# ELF9 – At5g16260 in Arabidopsis thaliana [Q9LF02]

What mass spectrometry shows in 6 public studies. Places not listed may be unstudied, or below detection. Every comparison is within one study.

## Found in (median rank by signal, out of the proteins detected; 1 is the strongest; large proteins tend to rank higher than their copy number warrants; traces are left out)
• whole plant [no. 2500 of 10000 (1 study)]
• mature pollen [no. 2000 of 3700 (1 study)]
• seedling [no. 2700 of 6300 (2 studies, 880 to 4500)]
• seed [no. 4700 of 7800 (1 study)]

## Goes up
• Cvi-0 vs Col-0, imbibed seeds, polysomal fraction, in seeds of Arabidopsis thaliana accession Cvi-0 vs seeds of Arabidopsis thaliana accession Col-0: 3.3-fold (n=3)